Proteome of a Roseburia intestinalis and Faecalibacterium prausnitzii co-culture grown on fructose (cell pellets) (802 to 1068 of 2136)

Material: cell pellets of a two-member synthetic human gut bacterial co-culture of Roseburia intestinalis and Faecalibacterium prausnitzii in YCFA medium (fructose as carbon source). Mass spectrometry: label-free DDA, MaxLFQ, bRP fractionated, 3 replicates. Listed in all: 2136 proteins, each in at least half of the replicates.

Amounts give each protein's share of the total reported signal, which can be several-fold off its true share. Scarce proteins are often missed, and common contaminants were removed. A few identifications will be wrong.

tRNA 4-thiouridine(8) synthase ThiI (WP_005932913.1) from Faecalibacterium prausnitzii: 0.016%; UDP-glucose 4-epimerase GalE (WP_015560473.1) from Roseburia intestinalis: 0.016%; trigger factor (WP_082210810.1) from Faecalibacterium prausnitzii: 0.016%; rRNA pseudouridine synthase (WP_035394034.1) from Faecalibacterium prausnitzii: 0.016%; beta-glucosidase (WP_118591962.1) from Roseburia intestinalis: 0.016%; agmatinase (WP_005932969.1) from Faecalibacterium prausnitzii: 0.016%; UDP-glucose--hexose-1-phosphate uridylyltransferase (WP_005930497.1) from Faecalibacterium prausnitzii: 0.016%; bacteriohemerythrin (WP_006856177.1) from Roseburia intestinalis: 0.016%; C69 family dipeptidase (WP_134523033.1) from Roseburia intestinalis: 0.016%; Stk1 family PASTA domain-containing Ser/Thr kinase (WP_006859256.1) from Roseburia intestinalis: 0.016%; carbohydrate ABC transporter substrate-binding protein (WP_044998440.1) from Roseburia intestinalis: 0.016%; 3-phosphoserine/phosphohydroxythreonine transaminase (WP_006856993.1) from Roseburia intestinalis: 0.016%; alpha-glucosidase (WP_006856628.1) from Roseburia intestinalis: 0.016%; peptide chain release factor 3 (WP_005928402.1) from Faecalibacterium prausnitzii: 0.016%; PDZ domain-containing protein (WP_005928410.1) from Faecalibacterium prausnitzii: 0.016%; aminoacyl-histidine dipeptidase (WP_134523267.1) from Roseburia intestinalis: 0.016%; glycosyltransferase family 2 protein (WP_005936485.1) from Faecalibacterium prausnitzii: 0.016%.
HAMP domain-containing protein (WP_118772622.1) from Roseburia intestinalis: 0.016%; ATP synthase F1 subunit gamma (WP_006855267.1): 0.016%; DUF1015 domain-containing protein (WP_005934693.1) from Faecalibacterium prausnitzii: 0.016%; UDPGP type 1 family protein (WP_044999472.1) from Roseburia intestinalis: 0.016%; DNA gyrase subunit A (WP_006857736.1): 0.016%; UMP kinase (WP_006858906.1): 0.016%; Lrp/AsnC family transcriptional regulator (WP_005935606.1): 0.016%; sugar O-acetyltransferase (WP_005934625.1) from Faecalibacterium prausnitzii: 0.016%; GntR family transcriptional regulator (WP_005934447.1) from Faecalibacterium prausnitzii: 0.016%; ATP synthase F1 subunit epsilon (WP_005930258.1) from Faecalibacterium prausnitzii: 0.016%; arginine repressor ArgR (WP_005934198.1) from Faecalibacterium prausnitzii: 0.016%; ATP synthase F1 subunit gamma (WP_098923798.1) from Faecalibacterium prausnitzii: 0.016%; rod shape-determining protein (WP_005932353.1) from Faecalibacterium prausnitzii: 0.016%; translational GTPase TypA (WP_044998981.1) from Roseburia intestinalis: 0.016%; nicotinate phosphoribosyltransferase (WP_006858586.1) from Roseburia intestinalis: 0.016%; nicotinate phosphoribosyltransferase (WP_005932825.1) from Faecalibacterium prausnitzii: 0.016%; 16S rRNA (guanine(966)-N(2))-methyltransferase RsmD (WP_005930078.1) from Faecalibacterium prausnitzii: 0.016%.
O-acetylhomoserine aminocarboxypropyltransferase/cysteine synthase (WP_006857198.1) from Roseburia intestinalis: 0.016%; zinc-ribbon domain-containing protein (WP_005933450.1) from Faecalibacterium prausnitzii: 0.015%; M18 family aminopeptidase (WP_015521551.1) from Roseburia intestinalis: 0.015%; pyruvate kinase (WP_006858213.1) from Roseburia intestinalis: 0.015%; hypothetical protein (WP_006859268.1): 0.015%; rod shape-determining protein (WP_005936170.1) from Faecalibacterium prausnitzii: 0.015%; DegV family protein (WP_005932926.1) from Faecalibacterium prausnitzii: 0.015%; preprotein translocase subunit SecY (WP_005934901.1) from Faecalibacterium prausnitzii: 0.015%; NAD(P)/FAD-dependent oxidoreductase (WP_005934826.1) from Faecalibacterium prausnitzii: 0.015%; energy-coupling factor transporter ATPase (WP_005934864.1) from Faecalibacterium prausnitzii: 0.015%; HAD family hydrolase (WP_005929188.1) from Faecalibacterium prausnitzii: 0.015%; 16S rRNA (cytosine(1402)-N(4))-methyltransferase RsmH (WP_005930069.1) from Faecalibacterium prausnitzii: 0.015%; response regulator transcription factor (WP_006856297.1) from Roseburia intestinalis: 0.015%; hypothetical protein (WP_006858175.1) from Roseburia intestinalis: 0.015%; DegV family protein (WP_005935175.1) from Faecalibacterium prausnitzii: 0.015%; PDZ domain-containing protein (WP_097770603.1) from Faecalibacterium prausnitzii: 0.015%; molecular chaperone DnaJ (WP_006857010.1) from Roseburia intestinalis: 0.015%.
YlbF family regulator (WP_005934385.1) from Faecalibacterium prausnitzii: 0.015%; preprotein translocase subunit SecA (WP_005932916.1) from Faecalibacterium prausnitzii: 0.015%; DNA-directed RNA polymerase subunit omega (WP_006856056.1) from Roseburia intestinalis: 0.015%; alpha-galactosidase (WP_006856629.1) from Roseburia intestinalis: 0.015%; DUF3048 domain-containing protein (WP_005929599.1) from Faecalibacterium prausnitzii: 0.015%; ATP synthase F1 subunit delta (WP_006855265.1) from Roseburia intestinalis: 0.015%; sulfide/dihydroorotate dehydrogenase-like FAD/NAD-binding protein (WP_006856173.1): 0.015%; ribosome maturation factor RimP (WP_134523303.1) from Roseburia intestinalis: 0.015%; cell division protein FtsK (WP_005935899.1) from Faecalibacterium prausnitzii: 0.015%; dihydroxy-acid dehydratase (WP_015520186.1): 0.015%; 2Fe-2S iron-sulfur cluster binding domain-containing protein (WP_005932760.1) from Faecalibacterium prausnitzii: 0.015%; ribose 5-phosphate isomerase B (WP_015522301.1) from Roseburia intestinalis: 0.015%; YidC/Oxa1 family membrane protein insertase (WP_005929155.1) from Faecalibacterium prausnitzii: 0.015%; adenylosuccinate lyase (WP_015561450.1) from Roseburia intestinalis: 0.015%; dihydroorotate dehydrogenase electron transfer subunit (WP_005929274.1) from Faecalibacterium prausnitzii: 0.015%; redox-sensing transcriptional repressor Rex (WP_005934937.1) from Faecalibacterium prausnitzii: 0.015%; protein-glutamate O-methyltransferase CheR (WP_006858039.1) from Roseburia intestinalis: 0.015%.
peptidase domain-containing ABC transporter (WP_005932148.1) from Faecalibacterium prausnitzii: 0.015%; RpiB/LacA/LacB family sugar-phosphate isomerase (WP_005934719.1) from Faecalibacterium prausnitzii: 0.015%; HPr(Ser) kinase/phosphatase (WP_006855234.1) from Roseburia intestinalis: 0.015%; YbaB/EbfC family nucleoid-associated protein (WP_006858706.1): 0.015%; ABC transporter substrate-binding protein (WP_006856722.1) from Roseburia intestinalis: 0.015%; hypothetical protein (WP_006856974.1) from Roseburia intestinalis: 0.015%; UDP-N-acetylglucosamine 1-carboxyvinyltransferase (WP_035395013.1) from Faecalibacterium prausnitzii: 0.015%; saccharopine dehydrogenase family protein (WP_006857018.1) from Roseburia intestinalis: 0.015%; uracil phosphoribosyltransferase (WP_015561153.1): 0.014%; ribonuclease III (WP_005935533.1) from Faecalibacterium prausnitzii: 0.014%; tRNA (guanosine(46)-N7)-methyltransferase TrmB (WP_005934712.1) from Faecalibacterium prausnitzii: 0.014%; ABC transporter ATP-binding protein (WP_005935188.1) from Faecalibacterium prausnitzii: 0.014%; aminopeptidase P family protein (WP_006858556.1) from Roseburia intestinalis: 0.014%; RNA polymerase sigma factor RpoD (WP_006859165.1) from Roseburia intestinalis: 0.014%; 4-alpha-glucanotransferase (WP_005934709.1) from Faecalibacterium prausnitzii: 0.014%; chromosomal replication initiator protein DnaA (WP_005929139.1): 0.014%; aspartate carbamoyltransferase (WP_044999547.1) from Roseburia intestinalis: 0.014%.
hypothetical protein (WP_005932387.1) from Faecalibacterium prausnitzii: 0.014%; carbohydrate ABC transporter substrate-binding protein (WP_005932961.1) from Faecalibacterium prausnitzii: 0.014%; type Z 30S ribosomal protein S14 (WP_005921866.1): 0.014%; carbohydrate ABC transporter permease (WP_005934944.1) from Faecalibacterium prausnitzii: 0.014%; proline--tRNA ligase (WP_006856302.1) from Roseburia intestinalis: 0.014%; ATP-dependent Clp protease ATP-binding subunit (WP_005934858.1) from Faecalibacterium prausnitzii: 0.014%; 4-hydroxy-tetrahydrodipicolinate synthase (WP_006857014.1) from Roseburia intestinalis: 0.014%; rod shape-determining protein (WP_006858323.1) from Roseburia intestinalis: 0.014%; 50S ribosomal protein L35 (WP_006858928.1): 0.014%; MBL fold metallo-hydrolase (WP_006856121.1) from Roseburia intestinalis: 0.014%; L-ribulose-5-phosphate 4-epimerase (WP_006858095.1) from Roseburia intestinalis: 0.014%; carbohydrate ABC transporter permease, partial (WP_006858278.1) from Roseburia intestinalis: 0.014%; deoxyuridine 5'-triphosphate nucleotidohydrolase yncF (WP_006859074.1) from Roseburia intestinalis: 0.014%; phosphonate ABC transporter ATP-binding protein (WP_006855404.1): 0.014%; molecular chaperone DnaK (WP_099357279.1) from Faecalibacterium prausnitzii: 0.014%; F0F1 ATP synthase subunit B (WP_005930275.1) from Faecalibacterium prausnitzii: 0.014%; flagellar protein FliT (WP_035393272.1) from Faecalibacterium prausnitzii: 0.014%.
sodium ion-translocating decarboxylase subunit beta (WP_099357325.1) from Faecalibacterium prausnitzii: 0.014%; protein translocase subunit SecDF (WP_006856451.1) from Roseburia intestinalis: 0.014%; threonine synthase (WP_099357181.1) from Faecalibacterium prausnitzii: 0.014%; methylglyoxal synthase (WP_006858330.1): 0.014%; ribonuclease J (WP_006857920.1) from Roseburia intestinalis: 0.014%; chemotaxis protein (WP_134523252.1) from Roseburia intestinalis: 0.014%; twin-arginine translocation signal domain-containing protein (WP_005928686.1) from Faecalibacterium prausnitzii: 0.014%; U32 family peptidase (WP_035394990.1) from Faecalibacterium prausnitzii: 0.014%; formate--tetrahydrofolate ligase (WP_006858302.1) from Roseburia intestinalis: 0.014%; bifunctional (p)ppGpp synthetase/guanosine-3',5'-bis(diphosphate) 3'-pyrophosphohydrolase (WP_134523412.1) from Roseburia intestinalis: 0.014%; class I SAM-dependent RNA methyltransferase (WP_005932117.1) from Faecalibacterium prausnitzii: 0.014%; sugar ABC transporter permease (WP_044999520.1): 0.014%; PFL family protein (WP_006858552.1) from Roseburia intestinalis: 0.014%; ABC transporter ATP-binding protein (WP_005932816.1) from Faecalibacterium prausnitzii: 0.014%; pyridoxal 5'-phosphate synthase glutaminase subunit PdxT (WP_082241363.1) from Roseburia intestinalis: 0.014%; glucuronate isomerase (WP_044998651.1) from Roseburia intestinalis: 0.014%; galactokinase (WP_005930495.1) from Faecalibacterium prausnitzii: 0.014%.
methionyl-tRNA formyltransferase (WP_005932696.1) from Faecalibacterium prausnitzii: 0.014%; molecular chaperone DnaJ (WP_035394621.1) from Faecalibacterium prausnitzii: 0.014%; zinc ribbon domain-containing protein (WP_006857119.1) from Roseburia intestinalis: 0.013%; hypothetical protein (WP_005935210.1) from Faecalibacterium prausnitzii: 0.013%; GntR family transcriptional regulator (WP_099357346.1) from Faecalibacterium prausnitzii: 0.013%; NAD-dependent epimerase/dehydratase family protein (WP_006856662.1): 0.013%; 5-dehydro-4-deoxy-D-glucuronate isomerase (WP_006856009.1) from Roseburia intestinalis: 0.013%; glycoside hydrolase family 31 protein (WP_044998757.1) from Roseburia intestinalis: 0.013%; hypothetical protein (WP_005930096.1) from Faecalibacterium prausnitzii: 0.013%; Mrp/NBP35 family ATP-binding protein (WP_005933894.1) from Faecalibacterium prausnitzii: 0.013%; ABC transporter ATP-binding protein (WP_005934623.1) from Faecalibacterium prausnitzii: 0.013%; SH3 domain-containing protein (WP_006857643.1) from Roseburia intestinalis: 0.013%; dTDP-4-dehydrorhamnose reductase (WP_015559543.1) from Roseburia intestinalis: 0.013%; nitroreductase (WP_005932370.1) from Faecalibacterium prausnitzii: 0.013%; di-trans,poly-cis-decaprenylcistransferase (WP_035394393.1) from Faecalibacterium prausnitzii: 0.013%; Sapep family Mn(2+)-dependent dipeptidase (WP_005928516.1) from Faecalibacterium prausnitzii: 0.013%; toxic anion resistance protein (WP_006856246.1) from Roseburia intestinalis: 0.013%.
NAD-dependent protein deacylase (WP_005932267.1) from Faecalibacterium prausnitzii: 0.013%; 16S rRNA (guanine(966)-N(2))-methyltransferase RsmD (WP_006856060.1) from Roseburia intestinalis: 0.013%; APC family permease (WP_005931457.1) from Faecalibacterium prausnitzii: 0.013%; lipase (WP_099357186.1) from Faecalibacterium prausnitzii: 0.013%; 1-acyl-sn-glycerol-3-phosphate acyltransferase (WP_035393175.1) from Faecalibacterium prausnitzii: 0.013%; hypothetical protein (WP_005934949.1) from Faecalibacterium prausnitzii: 0.013%; lipolytic enzyme, G-D-S-L (WP_005934433.1) from Faecalibacterium prausnitzii: 0.013%; gluconate 5-dehydrogenase (WP_005931440.1) from Faecalibacterium prausnitzii: 0.013%; flagellar biosynthesis protein FlhF (WP_006857475.1) from Roseburia intestinalis: 0.013%; leucine--tRNA ligase (WP_006858755.1) from Roseburia intestinalis: 0.013%; motility protein A (WP_082241365.1) from Roseburia intestinalis: 0.013%; hypothetical protein (WP_006856752.1) from Roseburia intestinalis: 0.013%; 16S rRNA processing protein RimM (WP_035393747.1) from Faecalibacterium prausnitzii: 0.013%; acyl-CoA thioesterase (WP_006858578.1) from Roseburia intestinalis: 0.013%; fibronectin type III domain-containing protein (WP_006857779.1) from Roseburia intestinalis: 0.013%; type I DNA topoisomerase (WP_005935543.1) from Faecalibacterium prausnitzii: 0.013%; type I glutamate--ammonia ligase (WP_015560053.1) from Roseburia intestinalis: 0.013%.
23S rRNA (guanosine(2251)-2'-O)-methyltransferase RlmB (WP_005935208.1) from Faecalibacterium prausnitzii: 0.013%; diguanylate cyclase (WP_005934708.1) from Faecalibacterium prausnitzii: 0.012%; NfeD family protein (WP_005932324.1) from Faecalibacterium prausnitzii: 0.012%; hypothetical protein (WP_005932019.1) from Faecalibacterium prausnitzii: 0.012%; ABC transporter substrate-binding protein/permease (WP_006857932.1) from Roseburia intestinalis: 0.012%; HDOD domain-containing protein (WP_006855661.1) from Roseburia intestinalis: 0.012%; GTP-sensing pleiotropic transcriptional regulator CodY (WP_006857503.1) from Roseburia intestinalis: 0.012%; TrkA family potassium uptake protein (WP_005929195.1) from Faecalibacterium prausnitzii: 0.012%; 3-isopropylmalate dehydrogenase (WP_015520185.1): 0.012%; L-arabinose isomerase (WP_006858100.1) from Roseburia intestinalis: 0.012%; RNA-binding S4 domain-containing protein (WP_005933461.1) from Faecalibacterium prausnitzii: 0.012%; GatB/YqeY domain-containing protein (WP_006856410.1): 0.012%; 4-hydroxy-tetrahydrodipicolinate reductase (WP_005934209.1) from Faecalibacterium prausnitzii: 0.012%; HAD family phosphatase (WP_035393217.1) from Faecalibacterium prausnitzii: 0.012%; ATP-dependent metallopeptidase FtsH/Yme1/Tma family protein (WP_006858448.1) from Roseburia intestinalis: 0.012%; altronate dehydratase (WP_005931468.1) from Faecalibacterium prausnitzii: 0.012%; F0F1 ATP synthase subunit B (WP_006855264.1) from Roseburia intestinalis: 0.012%.
NTP transferase domain-containing protein (WP_006856282.1) from Roseburia intestinalis: 0.012%; dihydroorotate dehydrogenase electron transfer subunit (WP_006855809.1) from Roseburia intestinalis: 0.012%; DegV family protein (WP_006856154.1) from Roseburia intestinalis: 0.012%; signal recognition particle-docking protein FtsY (WP_006858542.1) from Roseburia intestinalis: 0.012%; methylenetetrahydrofolate reductase (WP_006859631.1): 0.012%; undecaprenyldiphospho-muramoylpentapeptide beta-N-acetylglucosaminyltransferase (WP_005930056.1) from Faecalibacterium prausnitzii: 0.012%; DegV family protein (WP_035395010.1) from Faecalibacterium prausnitzii: 0.012%; methyltransferase domain-containing protein (WP_006856647.1) from Roseburia intestinalis: 0.012%; homoserine dehydrogenase (WP_005933838.1) from Faecalibacterium prausnitzii: 0.012%; S1 RNA-binding domain-containing protein (WP_006856498.1) from Roseburia intestinalis: 0.012%; C40 family peptidase (WP_035393512.1) from Faecalibacterium prausnitzii: 0.012%; phosphate acyltransferase PlsX (WP_015521280.1) from Roseburia intestinalis: 0.012%; cysteine hydrolase (WP_035394417.1) from Faecalibacterium prausnitzii: 0.012%; hypothetical protein (WP_006856684.1) from Roseburia intestinalis: 0.012%; glyceraldehyde 3-phosphate reductase (WP_006856315.1) from Roseburia intestinalis: 0.012%; UDP-N-acetylmuramoyl-tripeptide--D-alanyl-D-alanine ligase (WP_005930062.1) from Faecalibacterium prausnitzii: 0.012%; IMP cyclohydrolase-like protein (WP_015559910.1) from Roseburia intestinalis: 0.012%.
UDP-glucose 4-epimerase GalE (WP_035393228.1) from Faecalibacterium prausnitzii: 0.012%; MBL fold metallo-hydrolase (WP_005934470.1) from Faecalibacterium prausnitzii: 0.012%; D-2-hydroxyacid dehydrogenase (WP_006855346.1) from Roseburia intestinalis: 0.012%; phosphoribosylformylglycinamidine cyclo-ligase (WP_015561252.1) from Roseburia intestinalis: 0.012%; M3 family oligoendopeptidase (WP_006856931.1) from Roseburia intestinalis: 0.011%; HPr(Ser) kinase/phosphatase (WP_005934318.1) from Faecalibacterium prausnitzii: 0.011%; ATP synthase F1 subunit epsilon (WP_006855269.1) from Roseburia intestinalis: 0.011%; glucose-1-phosphate thymidylyltransferase RfbA (WP_006856690.1) from Roseburia intestinalis: 0.011%; SseB family protein (WP_006856339.1) from Roseburia intestinalis: 0.011%; DNA topoisomerase (ATP-hydrolyzing) subunit B (WP_006857737.1): 0.011%; pyridoxal phosphate-dependent aminotransferase (WP_006855247.1) from Roseburia intestinalis: 0.011%; glutamate synthase large subunit (WP_022112245.1) from Roseburia intestinalis: 0.011%; CS4B02G069300.1: 0.011%; hypothetical protein (WP_050762771.1) from Faecalibacterium prausnitzii: 0.011%; amidophosphoribosyltransferase (WP_097770595.1) from Faecalibacterium prausnitzii: 0.011%; cytidylate kinase-like family protein (WP_006856217.1) from Roseburia intestinalis: 0.011%; 30S ribosomal protein S18 (WP_006856617.1): 0.011%.
molybdopterin molybdotransferase MoeA (WP_099357312.1) from Faecalibacterium prausnitzii: 0.011%; HIT family protein (WP_015561195.1) from Roseburia intestinalis: 0.011%; ribonuclease R (WP_005932603.1) from Faecalibacterium prausnitzii: 0.011%; galactose mutarotase (WP_006855254.1) from Roseburia intestinalis: 0.011%; thioesterase family protein (WP_006858827.1) from Roseburia intestinalis: 0.011%; WP_005933947.1 from Faecalibacterium prausnitzii: 0.011%; hypothetical protein (WP_006856926.1) from Roseburia intestinalis: 0.011%; 30S ribosome-binding factor RbfA (WP_006858059.1) from Roseburia intestinalis: 0.011%; magnesium transporter (WP_005932315.1) from Faecalibacterium prausnitzii: 0.011%; 30S ribosomal protein S12 methylthiotransferase RimO (WP_005934883.1) from Faecalibacterium prausnitzii: 0.011%; methyl-accepting chemotaxis protein (WP_006856376.1) from Roseburia intestinalis: 0.011%; cyclic pyranopterin monophosphate synthase MoaC (WP_005931901.1) from Faecalibacterium prausnitzii: 0.011%; SAM-dependent methyltransferase (WP_005934865.1) from Faecalibacterium prausnitzii: 0.011%; valine--tRNA ligase (WP_134523059.1) from Roseburia intestinalis: 0.011%; pyrroline-5-carboxylate reductase (WP_015559802.1) from Roseburia intestinalis: 0.011%; alpha/beta hydrolase (WP_005928911.1) from Faecalibacterium prausnitzii: 0.011%; ATP-binding cassette domain-containing protein (WP_006857955.1) from Roseburia intestinalis: 0.011%.
zinc dependent phospholipase C family protein (WP_005931300.1) from Faecalibacterium prausnitzii: 0.011%; ribosome biogenesis GTPase YlqF (WP_005934353.1) from Faecalibacterium prausnitzii: 0.011%; glutamate synthase subunit beta (WP_006859062.1) from Roseburia intestinalis: 0.011%; homoserine dehydrogenase (WP_006855182.1) from Roseburia intestinalis: 0.011%; alpha/beta hydrolase (WP_005928782.1) from Faecalibacterium prausnitzii: 0.011%; 3-phosphoserine/phosphohydroxythreonine transaminase (WP_035393327.1) from Faecalibacterium prausnitzii: 0.011%; flagellar hook-basal body complex protein (WP_006857489.1) from Roseburia intestinalis: 0.011%; ferrous iron transport protein B (WP_005929006.1) from Faecalibacterium prausnitzii: 0.011%; ABC transporter substrate-binding protein (WP_005931366.1) from Faecalibacterium prausnitzii: 0.011%; phosphoribosylamine--glycine ligase (WP_006855638.1) from Roseburia intestinalis: 0.011%; thioether cross-link-forming SCIFF peptide maturase (WP_035394028.1) from Faecalibacterium prausnitzii: 0.011%; FAD-dependent oxidoreductase (WP_005928470.1) from Faecalibacterium prausnitzii: 0.011%; ATP-binding cassette domain-containing protein (WP_006855936.1) from Roseburia intestinalis: 0.011%; 16S rRNA (cytosine(1402)-N(4))-methyltransferase RsmH (WP_022112887.1) from Roseburia intestinalis: 0.011%; fumarate hydratase (WP_005936465.1) from Faecalibacterium prausnitzii: 0.011%; YidC/Oxa1 family membrane protein insertase (WP_006857790.1) from Roseburia intestinalis: 0.011%; UDP-N-acetylmuramoyl-L-alanyl-D-glutamate--2,6-diaminopimelate ligase (WP_005930048.1) from Faecalibacterium prausnitzii: 0.011%.
ATP-dependent metallopeptidase FtsH/Yme1/Tma family protein (WP_006856320.1) from Roseburia intestinalis: 0.011%; pyrroline-5-carboxylate reductase (WP_005932729.1) from Faecalibacterium prausnitzii: 0.011%; glycogen synthase GlgA (WP_118487988.1) from Roseburia intestinalis: 0.011%; DNA polymerase III subunit gamma/tau (WP_035393719.1) from Faecalibacterium prausnitzii: 0.011%; redox-regulated ATPase YchF (WP_006858657.1) from Roseburia intestinalis: 0.011%; hypothetical protein (WP_005935323.1) from Faecalibacterium prausnitzii: 0.011%; 3-deoxy-7-phosphoheptulonate synthase (WP_015520616.1) from Roseburia intestinalis: 0.011%; pantetheine-phosphate adenylyltransferase (WP_005932740.1) from Faecalibacterium prausnitzii: 0.011%; Metal-dependent protein hydrolase (WP_005928891.1) from Faecalibacterium prausnitzii: 0.01%; radical SAM protein (WP_015559611.1) from Roseburia intestinalis: 0.01%; InlB B-repeat-containing protein (WP_035394822.1) from Faecalibacterium prausnitzii: 0.01%; amino acid ABC transporter ATP-binding protein (WP_050762818.1) from Faecalibacterium prausnitzii: 0.01%; DNA polymerase III subunit beta (WP_022113196.1) from Roseburia intestinalis: 0.01%; amino acid ABC transporter permease (WP_005935340.1) from Faecalibacterium prausnitzii: 0.01%; rubrerythrin family protein (WP_035394827.1) from Faecalibacterium prausnitzii: 0.01%; 2-C-methyl-D-erythritol 4-phosphate cytidylyltransferase (WP_006856663.1): 0.01%; diaminopimelate epimerase (WP_005932291.1) from Faecalibacterium prausnitzii: 0.01%.
2Fe-2S iron-sulfur cluster binding domain-containing protein (WP_006858309.1) from Roseburia intestinalis: 0.01%; bifunctional glutamate N-acetyltransferase/amino-acid acetyltransferase ArgJ (WP_005928866.1) from Faecalibacterium prausnitzii: 0.01%; glucosamine-6-phosphate deaminase (WP_006857446.1) from Roseburia intestinalis: 0.01%; purine-nucleoside phosphorylase (WP_006856193.1) from Roseburia intestinalis: 0.01%; AAA family ATPase (WP_005936432.1) from Faecalibacterium prausnitzii: 0.01%; glycoside hydrolase family 13 protein (WP_044998768.1) from Roseburia intestinalis: 0.01%; ribosome biogenesis GTPase Der (WP_006859076.1) from Roseburia intestinalis: 0.01%; penicillin-binding protein (WP_099357203.1) from Faecalibacterium prausnitzii: 0.01%; ABC transporter permease (WP_005932247.1) from Faecalibacterium prausnitzii: 0.01%; noncanonical pyrimidine nucleotidase, YjjG family (WP_099357185.1) from Faecalibacterium prausnitzii: 0.01%; ABC transporter ATP-binding protein (WP_005935190.1) from Faecalibacterium prausnitzii: 0.01%; DegV family protein (WP_134523325.1) from Roseburia intestinalis: 0.01%.